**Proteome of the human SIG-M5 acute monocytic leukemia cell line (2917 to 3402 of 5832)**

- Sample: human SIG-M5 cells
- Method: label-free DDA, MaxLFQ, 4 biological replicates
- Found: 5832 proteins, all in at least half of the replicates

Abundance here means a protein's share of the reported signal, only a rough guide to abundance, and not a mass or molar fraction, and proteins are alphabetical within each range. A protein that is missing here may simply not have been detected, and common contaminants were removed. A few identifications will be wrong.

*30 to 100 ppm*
- AP2-associated protein kinase 1 (AAK1)
- Active breakpoint cluster region-related protein (ABR)
- Actin-related protein 8 (ACTR8)
- CD166 antigen (ALCAM)
- Anillin (ANLN)
- Methylthioribulose-1-phosphate dehydratase (APIP)
- Serine/threonine-protein kinase A-Raf (ARAF)
- Activating signal cointegrator 1 complex subunit 2 (ASCC2)
- ATPase family AAA domain-containing protein 3B (ATAD3B)
- BAG family molecular chaperone regulator 1 (BAG1)
- B-cell receptor-associated protein 29 (BCAP29)
- Vesicle transport protein SEC20 (BNIP1)
- Bromodomain-containing protein 2 (BRD2)
- Bromodomain-containing protein 3 (BRD3)
- Protein BUD31 homolog (BUD31)
- Caspase-2 (CASP2)
- Cell division cycle protein 27 homolog (CDC27)
- Cyclin-dependent kinase 9 (CDK9)
- Chromatin assembly factor 1 subunit B (CHAF1B)
- Cytosolic iron-sulfur assembly component 2B (CIAO2B)
- C-type lectin domain family 11 member A (CLEC11A)
- Putative lipid scramblase CLPTM1 (CLPTM1)
- CCR4-NOT transcription complex subunit 2 (CNOT2)
- CXXC-type zinc finger protein 1 (CXXC1)
- DCN1-like protein 5 (DCUN1D5)
- Deoxyhypusine synthase (DHPS)
- DnaJ homolog subfamily C member 10 (DNAJC10)
- Mitochondrial import inner membrane translocase subunit TIM14 (DNAJC19)
- Dual specificity protein phosphatase 12 (DUSP12)
- Elongation factor-like GTPase 1 (EFL1)
- Engulfment and cell motility protein 2 (ELMO2)
- Electron transfer flavoprotein-ubiquinone oxidoreductase, mitochondrial (ETFDH)
- Oxaloacetate tautomerase FAHD1, mitochondrial (FAHD1)
- F-box only protein 22 (FBXO22)
- FYVE, RhoGEF and PH domain-containing protein 3 (FGD3)
- FAD-dependent oxidoreductase domain-containing protein 1 (FOXRED1)
- N-acetylgalactosamine kinase (GALK2)
- Glycine amidinotransferase, mitochondrial (GATM)
- Glucose-induced degradation protein 8 homolog (GID8)
- G protein-coupled receptor kinase 6 (GRK6)
- General transcription factor 3C polypeptide 3 (GTF3C3)
- E3 ubiquitin-protein ligase HECTD1 (HECTD1)
- High mobility group protein 20A (HMG20A)
- Non-histone chromosomal protein HMG-17 (HMGN2)
- Huntingtin (HTT)
- Isocitrate dehydrogenase [NAD] subunit gamma, mitochondrial (IDH3G)
- Inverted formin-2 (INF2)
- Importin-8 (IPO8)
- Kelch-like ECH-associated protein 1 (KEAP1)
- Uncharacterized protein KIAA1143 (KIAA1143)
- Kinesin-like protein KIF22 (KIF22)
- Leukocyte-associated immunoglobulin-like receptor 1 (LAIR1)
- Leukocyte immunoglobulin-like receptor subfamily B member 4 (LILRB4)
- Protein LLP homolog (LLPH)
- Leucine-rich repeat flightless-interacting protein 2 (LRRFIP2)
- Putative RNA-binding protein Luc7-like 1 (LUC7L)
- Transcription factor MafG (MAFG)
- m-AAA protease-interacting protein 1, mitochondrial (MAIP1)
- Megakaryocyte-associated tyrosine-protein kinase (MATK)
- Myc-associated zinc finger protein (MAZ)
- Mixed lineage kinase domain-like protein (MLKL)
- Protein MON2 homolog (MON2)
- Mortality factor 4-like protein 2 (MORF4L2)
- Large ribosomal subunit protein uL10m (MRPL10)
- Large ribosomal subunit protein uL2m (MRPL2)
- Large ribosomal subunit protein uL24m (MRPL24)
- Small ribosomal subunit protein uS3m (MRPS24)
- Myosin-14 (MYH14)
- Asparaginyl-tRNA synthetase (NARS2)
- Nuclear receptor corepressor 2 (NCOR2)
- Complex I intermediate-associated protein 30, mitochondrial (NDUFAF1)
- Neuroguidin (NGDN)
- Nucleolar protein 8 (NOL8)
- Protein numb homolog (NUMB)
- ADP-ribose glycohydrolase OARD1 (OARD1)
- Polyadenylate-binding protein-interacting protein 2 (PAIP2)
- Phosphorylase b kinase regulatory subunit beta (PHKB)
- Phosphoinositide 3-kinase adapter protein 1 (PIK3AP1)
- Serine/threonine-protein kinase PLK1 (PLK1)
- Procollagen-lysine,2-oxoglutarate 5-dioxygenase 1 (PLOD1)
- DNA-directed RNA polymerases I and III subunit RPAC2 (POLR1D)
- Protein phosphatase 1B (PPM1B)
- Proline-rich protein PRCC (PRCC)
- Tyrosine-protein phosphatase non-receptor type 2 (PTPN2)
- Pumilio homolog 2 (PUM2)
- Ras-related protein Rab-4A (RAB4A)
- Ras-related protein Rab-5A (RAB5A)
- Ras-related protein Rab-9A (RAB9A)
- E3 ubiquitin-protein ligase RAD18 (RAD18)
- Ras-related protein Ral-A (RALA)
- Retinoblastoma-binding protein 5 (RBBP5)
- RNA-binding protein 38 (RBM38/RBM24)
- Radixin (RDX)
- Man(5)GlcNAc(2)-PP-dolichol translocation protein RFT1 (RFT1)
- Eosinophil cationic protein (RNASE3)
- Pseudouridylate synthase RPUSD2 (RPUSD2)
- Protein S100-A6 (S100A6)
- Protein SAAL1 (SAAL1)
- Histone deacetylase complex subunit SAP130 (SAP130)
- SAM and SH3 domain-containing protein 3 (SASH3)
- Protein SCO2 homolog, mitochondrial (SCO2)
- Signal peptidase complex catalytic subunit SEC11A (SEC11A)
- Sodium-dependent phosphate transporter 1 (SLC20A1)
- Ribosome biogenesis protein SLX9 homolog (SLX9)
- Survival motor neuron protein (SMN1)
- SNARE-associated protein Snapin (SNAPIN)
- Sorting nexin-17 (SNX17)
- 28S rRNA (uridine-N(3))-methyltransferase (SPOUT1)
- Serglycin (SRGN)
- Spermatid perinuclear RNA-binding protein (STRBP)
- SURP and G-patch domain-containing protein 1 (SUGP1)
- V-type proton ATPase 116 kDa subunit a 3 (TCIRG1)
- Alpha-globin transcription factor CP2 (TFCP2)
- tRNA (guanine(6)-N(2))-methyltransferase THUMP3 (THUMPD3)
- Mitochondrial import inner membrane translocase subunit Tim21 (TIMM21)
- E3 ubiquitin-protein ligase TRIM21 (TRIM21)
- Thioredoxin reductase 2, mitochondrial (TXNRD2)
- Ubiquitin-like protein 4A (UBL4A)
- Regulator of nonsense transcripts 3B (UPF3B)
- rRNA-processing protein UTP23 homolog (UTP23)
- Vesicle-associated membrane protein 7 (VAMP7)
- Vacuolar protein sorting-associated protein 28 homolog (VPS28)
- Vacuolar protein sorting-associated protein 33B (VPS33B)
- WW domain-containing adapter protein with coiled-coil (WAC)
- Zinc finger CCHC domain-containing protein 8 (ZCCHC8)

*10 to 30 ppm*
- Iron-sulfur clusters transporter ABCB7, mitochondrial (ABCB7)
- sn-1-specific diacylglycerol lipase ABHD11 (ABHD11)
- Lysophosphatidylserine lipase ABHD12 (ABHD12)
- Short/branched chain specific acyl-CoA dehydrogenase, mitochondrial (ACADSB)
- Acyl-CoA-binding domain-containing protein 6 (ACBD6)
- Acyl-coenzyme A thioesterase 13 (ACOT13)
- Acyl-coenzyme A thioesterase 2, mitochondrial (ACOT2)
- N(4)-(beta-N-acetylglucosaminyl)-L-asparaginase (AGA)
- Glycogen debranching enzyme (AGL)
- Adenylate kinase isoenzyme 6 (AK6)
- A-kinase anchor protein 8-like (AKAP8L)
- A-kinase anchor protein 9 (AKAP9)
- Delta-aminolevulinic acid dehydratase (ALAD)
- RNA demethylase ALKBH5 (ALKBH5)
- Anaphase-promoting complex subunit 2 (ANAPC2)
- Anaphase-promoting complex subunit 5 (ANAPC5)
- Ankyrin repeat and LEM domain-containing protein 2 (ANKLE2)
- Ankyrin repeat domain-containing protein 17 (ANKRD17)
- AP-2 complex subunit sigma (AP2S1)
- Amyloid beta A4 precursor protein-binding family B member 1-interacting protein (APBB1IP)
- ADP-ribosylation factor 6 (ARF6)
- AT-rich interactive domain-containing protein 1B (ARID1B)
- E3 ubiquitin-protein ligase ARIH1 (ARIH1)
- Armadillo repeat-containing X-linked protein 3 (ARMCX3)
- Damage-control phosphatase ARMT1 (ARMT1)
- cAMP-regulated phosphoprotein 19 (ARPP19)
- Arrestin domain-containing protein 1 (ARRDC1)
- Arylsulfatase B (ARSB)
- Histone chaperone ASF1A (ASF1A)
- Argininosuccinate lyase (ASL)
- Aspartyl/asparaginyl beta-hydroxylase (ASPH)
- Tether containing UBX domain for GLUT4 (ASPSCR1)
- Plasma membrane calcium-transporting ATPase 4 (ATP2B4)
- Renin receptor (ATP6AP2)
- V-type proton ATPase 116 kDa subunit a 1 (ATP6V0A1)
- V-type proton ATPase subunit D (ATP6V1D)
- BPTF-associated chromatin complex component 1 (BACC1)
- Polycomb complex protein BMI-1 (BMI1)
- BLOC-1-related complex subunit 7 (BORCS7)
- Bromodomain-containing protein 8 (BRD8)
- Peregrin (BRPF1)
- ADP-ribosyl cyclase/cyclic ADP-ribose hydrolase 2 (BST1)
- Bone marrow stromal antigen 2 (BST2)
- UPF0598 protein C8orf82 (C8orf82)
- Caspase-4 (CASP4)
- Cyclin-A2 (CCNA2)
- G2/mitotic-specific cyclin-B1 (CCNB1)
- Cyclin-K (CCNK)
- Cell cycle progression protein 1 (CCPG1)
- CD2 antigen cytoplasmic tail-binding protein 2 (CD2BP2)
- Myeloid cell surface antigen CD33 (CD33)
- Membrane cofactor protein (CD46)
- CD99 antigen (CD99)
- Cell division cycle protein 16 homolog (CDC16)
- CCAAT/enhancer-binding protein alpha (CEBPA)
- CUGBP Elav-like family member 1 (CELF1)
- Centromere protein V (CENPV)
- Centrosome-associated protein 350 (CEP350)
- Centrin-2 (CETN2)
- Chromodomain-helicase-DNA-binding protein 3 (CHD3)
- Chromodomain-helicase-DNA-binding protein 8 (CHD8)
- Protein cholesin (CHLSN)
- Charged multivesicular body protein 1b (CHMP1B)
- Charged multivesicular body protein 2a (CHMP2A)
- Charged multivesicular body protein 2b (CHMP2B)
- Charged multivesicular body protein 4a (CHMP4A)
- Calcineurin B homologous protein 1 (CHP1)
- Cytoskeleton-associated protein 2 (CKAP2)
- Lipid scramblase CLPTM1L (CLPTM1L)
- Clathrin heavy chain 2 (CLTCL1)
- CCR4-NOT transcription complex subunit 10 (CNOT10)
- CCR4-NOT transcription complex subunit 11 (CNOT11)
- Centriolin (CNTRL)
- Conserved oligomeric Golgi complex subunit 5 (COG5)
- COMM domain-containing protein 4 (COMMD4)
- COMM domain-containing protein 5 (COMMD5)
- 2-methoxy-6-polyprenyl-1,4-benzoquinol methylase, mitochondrial (COQ5)
- Ubiquinone biosynthesis protein COQ9, mitochondrial (COQ9)
- Cytochrome c oxidase assembly protein COX20, mitochondrial (COX20)
- Serine/threonine-protein phosphatase CPPED1 (CPPED1)
- EF-hand calcium-binding domain-containing protein 4B (CRACR2A)
- CREB-binding protein (CREBBP)
- Protein disulfide isomerase CRELD2 (CRELD2)
- Cytokine receptor-like factor 3 (CRLF3)
- Rootletin (CROCC)
- Beta/gamma crystallin domain-containing protein 1 (CRYBG1)
- Quinone oxidoreductase-like protein 1 (CRYZL1)
- Casein kinase I isoform delta (CSNK1D)
- Copper homeostasis protein cutC homolog (CUTC)
- Uncharacterized protein CXorf38 (CXorf38)
- Lipoamide acyltransferase component of branched-chain alpha-keto acid dehydrogenase complex, mitochondrial (DBT)
- Dynactin subunit 4 (DCTN4)
- Probable ATP-dependent RNA helicase DDX28 (DDX28)
- ATP-dependent DNA helicase DDX31 (DDX31)
- Probable ATP-dependent RNA helicase DDX49 (DDX49)
- Diacylglycerol kinase zeta (DGKZ)
- 7-dehydrocholesterol reductase (DHCR7)
- Disks large homolog 1 (DLG1)
- Distal membrane-arm assembly complex protein 1 (DMAC1)
- DnaJ homolog subfamily C member 5 (DNAJC5)
- Dynamin-binding protein (DNMBP)
- Developmentally-regulated GTP-binding protein 2 (DRG2)
- ER degradation-enhancing alpha-mannosidase-like protein 3 (EDEM3)
- Polycomb protein EED (EED)
- EH domain-containing protein 4 (EHD4)
- Histone-lysine N-methyltransferase EHMT1 (EHMT1)
- Eukaryotic translation initiation factor 4 gamma 3 (EIF4G3)
- ER membrane protein complex subunit 2 (EMC2)
- Endoplasmic reticulum membrane protein complex subunit 7 (EMC7)
- E1A-binding protein p400 (EP400)
- GTPase Era, mitochondrial (ERAL1)
- DNA excision repair protein ERCC-5 (ERCC5)
- 3'-5' exoribonuclease 1 (ERI1)
- Exocyst complex component 1 (EXOC1)
- Exocyst complex component 8 (EXOC8)
- Histone-lysine N-methyltransferase EZH2 (EZH2)
- Protein FAM3C (FAM3C)
- Protein FAM98A (FAM98A)
- Fatty acyl-CoA reductase 1 (FAR1)
- High affinity immunoglobulin epsilon receptor subunit gamma (FCER1G)
- Low affinity immunoglobulin epsilon Fc receptor (FCER2)
- Four and a half LIM domains protein 3 (FHL3)
- FH1/FH2 domain-containing protein 1 (FHOD1)
- Mitochondrial fission 1 protein (FIS1)
- Peptidyl-prolyl cis-trans isomerase FKBP5 (FKBP5)
- Ketosamine-3-kinase (FN3KRP)
- UDP-glucose 4-epimerase (GALE)
- N-acetylgalactosaminyltransferase 7 (GALNT7)
- Guanidinoacetate N-methyltransferase (GAMT)
- Glutamate--cysteine ligase catalytic subunit (GCLC)
- Rab GDP dissociation inhibitor alpha (GDI1)
- Ribosome-releasing factor 2, mitochondrial (GFM2)
- ADP-ribosylation factor-binding protein GGA1 (GGA1)
- ADP-ribosylation factor-binding protein GGA3 (GGA3)
- GH3 domain-containing protein (GHDC)
- Growth hormone-inducible transmembrane protein (GHITM)
- DNA replication complex GINS protein SLD5 (GINS4)
- Glomulin (GLMN)
- Glutaredoxin-1 (GLRX)
- GDP-mannose 4,6 dehydratase (GMDS)
- GMP reductase 2 (GMPR2)
- Bifunctional UDP-N-acetylglucosamine 2-epimerase/N-acetylmannosamine kinase (GNE)
- Golgi-associated PDZ and coiled-coil motif-containing protein (GOPC)
- Golgi SNAP receptor complex member 1 (GOSR1)
- GPI-anchor transamidase component GPAA1 (GPAA1)
- Glutathione S-transferase Mu 1 (GSTM1)
- GTP-binding protein 10 (GTPBP10)
- Guanylate kinase (GUK1)
- Very-long-chain (3R)-3-hydroxyacyl-CoA dehydratase 2 (HACD2)
- Histidine--tRNA ligase, mitochondrial (HARS2)
- 5'-deoxynucleotidase HDDC2 (HDDC2)
- HEAT repeat-containing protein 3 (HEATR3)
- HEAT repeat-containing protein 5B (HEATR5B)
- Lymphoid-specific helicase (HELLS)
- Probable helicase with zinc finger domain (HELZ)
- Hydroxymethylglutaryl-CoA lyase, mitochondrial (HMGCL)
- Protein HTATIP2 (HTATIP2)
- Integrator complex subunit 6 (INTS6)
- Integrator complex subunit 7 (INTS7)
- Integrator complex subunit 9 (INTS9)
- Inositol 1,4,5-triphosphate receptor associated 2 (IRAG2)
- Immunity-related GTPase family Q protein (IRGQ)
- Iron-sulfur cluster assembly enzyme ISCU (ISCU)
- Isochorismatase domain-containing protein 2 (ISOC2)
- Intersectin-2 (ITSN2)
- Influenza virus NS1A-binding protein (IVNS1ABP)
- Bifunctional arginine demethylase and lysyl-hydroxylase JMJD6 (JMJD6)
- Kelch repeat and BTB domain-containing protein 11 (KBTBD11)
- Lysine-specific demethylase 2A (KDM2A)
- Protein KHNYN (KHNYN)
- Uncharacterized protein KIAA0930 (KIAA0930)
- Kinesin-like protein KIF14 (KIF14)
- Kinesin-like protein KIF20A (KIF20A)
- KIF-binding protein (KIFBP)
- GTPase KRas (KRAS)
- Kynureninase (KYNU)
- LEM domain-containing protein 2 (LEMD2)
- Inner nuclear membrane protein Man1 (LEMD3)
- Galectin-8 (LGALS8)
- LIM domain-containing protein 1 (LIMD1)
- Lysosomal acid lipase/cholesteryl ester hydrolase (LIPA)
- Lipoprotein lipase (LPL)
- Volume-regulated anion channel subunit LRRC8C (LRRC8C)
- Protein LSM14 homolog B (LSM14B)
- Leukocyte-specific transcript 1 protein (LST1)
- Leucine zipper transcription factor-like protein 1 (LZTFL1)
- Dual specificity mitogen-activated protein kinase kinase 4 (MAP2K4)
- Serine/threonine-protein kinase MARK2 (MARK2)
- tRNA (guanine-N(7)-)-methyltransferase (METTL1)
- Mitofusin-2 (MFN2)
- Methylmalonyl-CoA mutase, mitochondrial (MMUT)
- M-phase phosphoprotein 8 (MPHOSPH8)
- Large ribosomal subunit protein bL20m (MRPL20)
- Large ribosomal subunit protein uL23m (MRPL23)
- Large ribosomal subunit protein bL27m (MRPL27)
- Large ribosomal subunit protein bL28m (MRPL28)
- Large ribosomal subunit protein mL40 (MRPL40)
- Large ribosomal subunit protein mL48 (MRPL48)
- Large ribosomal subunit protein mL63 (MRPL57)
- Small ribosomal subunit protein uS10m (MRPS10)
- Small ribosomal subunit protein uS11m (MRPS11)
- Small ribosomal subunit protein uS14m (MRPS14)
- Small ribosomal subunit protein uS17m (MRPS17)
- NADH-ubiquinone oxidoreductase chain 5 (MT-ND5)
- Myotubularin (MTM1)
- Methionine synthase (MTR)
- Nuclear cap-binding protein subunit 2 (NCBP2)
- NADH dehydrogenase [ubiquinone] 1 alpha subcomplex subunit 3 (NDUFA3)
- Protein arginine methyltransferase NDUFAF7, mitochondrial (NDUFAF7)
- NADH dehydrogenase [ubiquinone] 1 beta subcomplex subunit 3 (NDUFB3)
- Adaptin ear-binding coat-associated protein 2 (NECAP2)
- NFU1 iron-sulfur cluster scaffold homolog, mitochondrial (NFU1)
- Nucleolar MIF4G domain-containing protein 1 (NOM1)
- Glucocorticoid receptor (NR3C1)
- Nuclear receptor-binding protein (NRBP1)
- Nuclear speckle splicing regulatory protein 1 (NSRP1)
- 5-cytosine rRNA methyltransferase NSUN4 (NSUN4)
- Cytosolic Fe-S cluster assembly factor NUBP1 (NUBP1)
- Acyl-coenzyme A diphosphatase NUDT19 (NUDT19)
- ADP-ribose pyrophosphatase, mitochondrial (NUDT9)
- ORC ubiquitin ligase 1 (OBI1)
- Protein O-GlcNAcase (OGA)
- Origin recognition complex subunit 3 (ORC3)
- Oligosaccharyltransferase complex subunit OSTC (OSTC)
- Proteasomal ATPase-associated factor 1 (PAAF1)
- p21-activated protein kinase-interacting protein 1 (PAK1IP1)
- PALM2-AKAP2 fusion protein (PALM2AKAP2)
- Protein PALS2 (PALS2)
- PAX3- and PAX7-binding protein 1 (PAXBP1)
- Pericentrin (PCNT)
- PDZ and LIM domain protein 5 (PDLIM5)
- Pyruvate dehydrogenase phosphatase regulatory subunit, mitochondrial (PDPR)
- Peroxisomal biogenesis factor 3 (PEX3)
- Geranylgeranyl transferase type-1 subunit beta (PGGT1B)
- Membrane-associated progesterone receptor component 2 (PGRMC2)
- GPI-anchor transamidase (PIGK)
- PIH1 domain-containing protein 1 (PIH1D1)
- PITH domain-containing protein 1 (PITHD1)
- 1-phosphatidylinositol 4,5-bisphosphate phosphodiesterase beta-3 (PLCB3)
- Pleckstrin homology domain-containing family O member 2 (PLEKHO2)
- DNA polymerase delta subunit 3 (POLD3)
- DNA polymerase epsilon catalytic subunit A (POLE)
- DNA polymerase epsilon subunit 4 (POLE4)
- DNA-directed RNA polymerase II subunit RPB9 (POLR2I)
- DNA-directed RNA polymerase II subunit RPB11-a (POLR2J/POLR2J2/POLR2J3)
- Liprin-alpha-1 (PPFIA1)
- RING-type E3 ubiquitin-protein ligase PPIL2 (PPIL2)
- Protein phosphatase methylesterase 1 (PPME1)
- Serine/threonine-protein phosphatase 4 regulatory subunit 1 (PPP4R1)
- Serine/threonine-protein phosphatase 4 regulatory subunit 3B (PPP4R3B)
- Prolyl endopeptidase-like (PREPL)
- Protein arginine N-methyltransferase 3 (PRMT3)
- Phosphoribosyl pyrophosphate synthase-associated protein 1 (PRPSAP1)
- PH and SEC7 domain-containing protein 4 (PSD4)
- Presenilin-1 (PSEN1)
- Phosphoserine phosphatase (PSPH)
- N-acetyltaurine hydrolase (PTER)
- Peptidyl-tRNA hydrolase 2, mitochondrial (PTRH2)
- Sulfhydryl oxidase 1 (QSOX1)
- Ras-related protein Rab-18 (RAB18)
- Ras-related protein Rab-5B (RAB5B)
- RAF proto-oncogene serine/threonine-protein kinase (RAF1)
- RCC1-like G exchanging factor-like protein (RCC1L)
- RNA 3'-terminal phosphate cyclase-like protein (RCL1)
- Reticulocalbin-1 (RCN1)
- Retinol dehydrogenase 11 (RDH11)
- Regulator of G-protein signaling 19 (RGS19)
- GTP-binding protein Rheb (RHEB)
- Mitochondrial Rho GTPase 1 (RHOT1)
- Serine/threonine-protein kinase RIO1 (RIOK1)
- Ribosomal oxygenase 1 (RIOX1)
- 2-5A-dependent ribonuclease (RNASEL)
- E3 ubiquitin-protein ligase RING2 (RNF2)
- RING finger protein 214 (RNF214)
- mRNA-capping enzyme (RNGTT)
- RNA polymerase II-associated protein 1 (RPAP1)
- Ribosome production factor 1 (RPF1)
- Ribosomal protein uL24-like (RPL26L1)
- Regulatory-associated protein of mTOR (RPTOR)
- Lysine-specific demethylase RSBN1L (RSBN1L)
- RNA 3'-terminal phosphate cyclase (RTCA)
- Reticulon-1 (RTN1)
- Protein S100-A10 (S100A10)
- SAP30-binding protein (SAP30BP)
- Lysosome membrane protein 2 (SCARB2)
- SCY1-like protein 2 (SCYL2)
- Splicing regulator SDE2 (SDE2)
- Succinate dehydrogenase cytochrome b560 subunit, mitochondrial (SDHC)
- Signal peptidase complex catalytic subunit SEC11C (SEC11C)
- Selenoprotein F (SELENOF)
- Septin-8 (SEPTIN8)
- Endophilin-A2 (SH3GL1)
- Serine hydroxymethyltransferase, cytosolic (SHMT1)
- Leucine-rich repeat protein SHOC-2 (SHOC2)
- Src kinase-associated phosphoprotein 2 (SKAP2)
- Mitochondrial glutamate carrier 1 (SLC25A22)
- Equilibrative nucleoside transporter 1 (SLC29A1)
- Solute carrier family 2, facilitated glucose transporter member 3 (SLC2A3/SLC2A14)
- Acetyl-coenzyme A transporter 1 (SLC33A1)
- Choline transporter-like protein 1 (SLC44A1)
- Pre-mRNA-splicing factor SLU7 (SLU7)
- Mothers against decapentaplegic homolog 4 (SMAD4)
- Structural maintenance of chromosomes protein 6 (SMC6)
- Transcription factor Sp1 (SP1)
- Sperm-associated antigen 5 (SPAG5)
- Signal peptidase complex subunit 1 (SPCS1)
- Transcription factor PU.1 (SPI1)
- S1 RNA-binding domain-containing protein 1 (SRBD1)
- Serum response factor-binding protein 1 (SRFBP1)
- Serine/arginine-rich splicing factor 4 (SRSF4)
- Inactive C-alpha-formylglycine-generating enzyme 2 (SUMF2)
- Nesprin-3 (SYNE3)
- TGF-beta-activated kinase 1 and MAP3K7-binding protein 1 (TAB1)
- Tyrosyl-DNA phosphodiesterase 1 (TDP1)
- Tudor domain-containing protein 7 (TDRD7)
- Protein THEMIS2 (THEMIS2)
- Thiamine-triphosphatase (THTPA)
- Protein timeless homolog (TIMELESS)
- Mitochondrial import inner membrane translocase subunit Tim23 (TIMM23/TIMM23B)
- Putative divalent cation/proton antiporter TMEM165 (TMEM165)
- Transmembrane protein 205 (TMEM205)
- Cell cycle control protein 50A (TMEM30A)
- Sigma intracellular receptor 2 (TMEM97)
- Target of EGR1 protein 1 (TOE1)
- Target of Myb1 membrane trafficking protein (TOM1)
- TRAF-type zinc finger domain-containing protein 1 (TRAFD1)
- E3 ubiquitin-protein ligase TRIM65 (TRIM65)
- Thyroid receptor-interacting protein 11 (TRIP11)
- Activating signal cointegrator 1 (TRIP4)
- tRNA (guanine(37)-N(1))-methyltransferase (TRMT5)
- tRNA (adenine(58)-N(1))-methyltransferase catalytic subunit TRMT61A (TRMT61A)
- tRNA (adenine(58)-N(1))-methyltransferase, mitochondrial (TRMT61B)
- Tubulin beta-2B chain (TUBB2B)
- UDP-N-acetylhexosamine pyrophosphorylase-like protein 1 (UAP1L1)
- Ubiquitin-conjugating enzyme E2 A (UBE2A)
- Ubiquitin-conjugating enzyme E2 G2 (UBE2G2)
- Ubiquitin/ISG15-conjugating enzyme E2 L6 (UBE2L6)
- Ubiquitin-conjugating enzyme E2 Q1 (UBE2Q1)
- Ubiquitin-conjugating enzyme E2 S (UBE2S)
- Ubiquitin conjugation factor E4 B (UBE4B)
- Ubiquilin-2 (UBQLN2)
- UDP-glucose 6-dehydrogenase (UGDH)
- Ubiquinol-cytochrome c reductase complex assembly factor 2 (UQCC2)
- Ubiquitin carboxyl-terminal hydrolase 11 (USP11)
- Ubiquitin carboxyl-terminal hydrolase 34 (USP34)
- Ubiquitin carboxyl-terminal hydrolase 4 (USP4)
- Probable U3 small nucleolar RNA-associated protein 11 (UTP11)
- Spermatogenesis-defective protein 39 homolog (VIPAS39)
- Vacuolar protein sorting-associated protein 45 (VPS45)
- WD repeat-containing protein 44 (WDR44)
- Protein Wiz (WIZ)
- Xaa-Pro aminopeptidase 3 (XPNPEP3)
- DNA repair protein XRCC4 (XRCC4)
- 3'-5' RNA helicase YTHDC2 (YTHDC2)
- Zinc finger and BTB domain-containing protein 7A (ZBTB7A)
- Zinc finger CCHC domain-containing protein 3 (ZCCHC3)
- mRNA decay activator protein ZFP36L2 (ZFP36L2)
- E3 ubiquitin-protein ligase ZFP91 (ZFP91)
- Zinc finger MYM-type protein 4 (ZMYM4)
- Zinc finger protein 148 (ZNF148)
- E3 SUMO-protein ligase ZNF451 (ZNF451)